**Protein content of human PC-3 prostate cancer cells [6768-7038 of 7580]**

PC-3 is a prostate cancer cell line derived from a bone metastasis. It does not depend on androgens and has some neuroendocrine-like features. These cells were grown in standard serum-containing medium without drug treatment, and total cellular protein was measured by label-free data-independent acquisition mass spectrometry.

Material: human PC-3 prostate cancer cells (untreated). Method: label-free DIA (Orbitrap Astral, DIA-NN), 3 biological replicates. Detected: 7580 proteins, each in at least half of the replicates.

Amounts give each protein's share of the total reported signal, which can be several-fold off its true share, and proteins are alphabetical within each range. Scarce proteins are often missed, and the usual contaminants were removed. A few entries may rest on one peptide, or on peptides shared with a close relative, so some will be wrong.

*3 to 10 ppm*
A8KAM7 (cDNA FLJ75421, highly similar to Homo sapiens lung seven transmembrane receptor 1 (LUSTR1) mRNA); ACOX3; ADAMTS10; ADAT3; ADGRL2; AGGF1; AGRN; ANGEL2; ANKRD11; ANKRD27; ANKRD44; AP4E1; AP5B1; ARHGAP32/ARHGAP33; ARID4B; ARPIN; ARSA; ATF3; ATRN; B4GALT4; BATF3; BBS1; BCLAF3; BICRA; BLTP2; BRMS1L; BTBD9; BTN3A3/BTN3A1/BTN3A2.
C1GALT1C1; C4orf33; C7orf25; CABIN1; CBX6; CC2D1B; CCDC88C; CCND1; CD46; CDCA2; CDK18; CDYL2; CENPP; CENPQ; CEP68; CEP83; CHPF2; CHST10; CLEC2B; COQ4; CRTC3; CRY1; CTNNBIP1; CYFIP2; DCLK1; DKFZp564P2364; DMGDH; DNAJC25.
DPP7; DTWD2; DUSP6; EDC4; EFNB2; ENTPD6; EPC2; ETV3; EVI5; FAAP100; FAM131B; FAM169A; FASTKD3; FBXL12; FBXL6; FIG4; FKRP; FOXP4; FRS2; FZD8; GAB1; GAS2L3; GGT3P/GGT1/GGT2P/…; GK5; GLIPR1; GMIP; GPATCH2; GPBP1L1.
GPRC5B; GRAMD1B; GTF3A; GTPBP2; GTPBP6; HAPSTR1; HCFC2; HDAC6; HEMK1; HEXIM2; HMCES; HNF1B; HPSE; HYCC1; ICE1; IFT172; IGSF8; IL13RA1; ITPR1; KCNMA1; KDM2B; KDM4C; KHNYN; KIAA0930; KIAA1549; KIF13A; KIFC3; KLF3.
KLF5; LARP6; LDLRAD3; LIFR; LIG4; LIN37; LIN9; LPGAT1; LRP5; LRRC4B; LYN; MAD2L2; MAP2K5; MAP3K9/MAP3K21; MAPKBP1; MAST3; MBTPS1; MECOM; MED19; MERTK; MFGE8; MFSD10; MFSD12; MFSD8; MID1; MIGA2; MINDY3; MIS18BP1.
MKRN1/MKRN4P; MMP1; MRPL37; MTMR3; NAA80; NBR1; NCOA4; NEDD4; NEU3; NFKBIE; NFKBIL1; NHLRC3; NHSL3; NOD2; NPR3; NRXN1; ORAI1; ORC1; PDSS1; PEX16; PI4K2B; PIAS2; PIAS3; PIBF1; PIGO; PIK3C2B; PLCH1; PLD2.
PLEC; PLEKHA8/PLEKHA8P1; PLEKHH3; POLE2; PPIP5K1; PPP2R3A/PPP2R3B; PRR3; PTOV1; PUM2; R3HDM2; RAB3IP; RABL2B/RABL2A; RAD17; RAD54B; RALGPS2; RAP2A; RAPGEF1; RASA2; RBBP8; RCE1; RHBDD2; RHBDF2; RIN2; RNF10; RNF115; RPS6KC1; RSPRY1; RTTN.
RWDD3; SAMD4A; SAP30; SARAF; SARG; SCARA5; SDCCAG8; SEC22A; SEMA3D; SENP5; SH2B2; SHKBP1; SHPRH; SLC25A21; SLC25A25; SLC25A38; SLC30A5; SLC38A7; SLC7A2; SNAPC4; SNX13; SNX21; SPAG5; SPHK2; SREBF2; SS18L2; SSX2IP; ST6GALNAC4.
SYCP1; SYTL2; TADA3; TASOR2; TBC1D2B; TBC1D7; TDRD5; TGFB3; TIPIN; TMEM101; TMEM161B; TMEM268; TNC; TNK2; TOP3A; TRAF3; TRIB1; TRIB3; TUFT1; TUT4; UBE3B; UBE3D; USP33; VEZT; VPS13B; WASH6P; WIPI1; WNT5A/WNT5B.
WRAP73; WRN; ZDHHC14; ZFAND2B; ZFP90; ZFY/ZFX; ZFYVE26; ZMYM1; ZMYND11; ZNF277; ZNF292; ZNF507; ZNF511; ZNF524; ZNF532; ZNF580; ZNF672; ZNF711; ZNF740.